== DDAH1 – N(G),N(G)-dimethylarginine dimethylaminohydrolase 1 in Bos taurus ==

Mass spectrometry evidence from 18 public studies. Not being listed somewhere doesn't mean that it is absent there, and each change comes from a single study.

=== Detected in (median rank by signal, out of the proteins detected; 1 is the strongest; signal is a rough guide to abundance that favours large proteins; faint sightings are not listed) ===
- arcuate nucleus	rank 69 of 4300 (1 study)
- vitreous humor	rank 77 of 1200 (1 study)
- kidney	rank 180 of 5200 (1 study)
- liver	rank 91 of 720 (1 study)
- cerebral cortex	rank 120 of 1200 (1 study)
- testis	rank 230 of 4400 (1 study)
- granulosa cells	rank 300 of 4100 (1 study)
- submandibular gland	rank 570 of 3100 (1 study)
- endometrial epithelial cells	rank 420 of 1700 (1 study)
- MDBK cells	rank 760 of 3100 (1 study)
- MDBK cells (Bos taurus with Caprine alphaherpesvirus 1)	rank 810 of 3100 (1 study)
- anterior pituitary	rank 1300 of 3800 (1 study)
- corpus luteum	rank 950 of 1700 (1 study)
- cumulus cells	rank 1100 of 2100 (1 study)
- myoblasts	rank 3000 of 4800 (1 study)

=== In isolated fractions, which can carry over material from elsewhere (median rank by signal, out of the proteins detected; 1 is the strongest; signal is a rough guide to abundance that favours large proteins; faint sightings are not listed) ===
- rod outer segments, membranes	rank 42 of 2900 (1 study)
- lens cortex, soluble fraction	rank 95 of 710 (1 study)
- lens cortex, insoluble fraction	rank 280 of 1200 (1 study)

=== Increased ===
- estrous cycle day 8-12 vs day 5-7 — corpus luteum of German Fleckvieh dairy cows — 4.6x (n=8)
- pregnancy month 1-2 vs estrous cycle day 8-12 — corpus luteum of German Fleckvieh dairy cows — 1.7x (n=8)
- pregnancy month >7 vs month 1-2 — corpus luteum of German Fleckvieh dairy cows — 2x (n=8)
- conventional differentiation medium vs undifferentiated myoblasts in myoblast medium — primary bovine myoblast lines derived from skeletal muscle and expanded in culture — 1.6x (n=2)

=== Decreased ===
- mechanical injury vs uninjured — culture medium of knee articular cartilage explants from 1-2-week-old calves — 2.5x (n=3)
- injury plus cytokines vs untreated — culture medium of knee articular cartilage explants from 1-2-week-old calves — 1.9x (n=3)
- heat inactivation after EV depletion vs heat inactivation before EV depletion — small extracellular vesicles isolated by ultracentrifugation from foetal bovine serum — 2.3x (n=3)

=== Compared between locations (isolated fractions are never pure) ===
- outer cortex region 1 vs outer cortex region 2 — insoluble fraction of lens cortex fiber cells from bovine lenses — 1.7x lower (n=4)
- outer cortex region 2 vs inner cortex — insoluble fraction of lens cortex fiber cells from bovine lenses — 1.7x lower (n=4)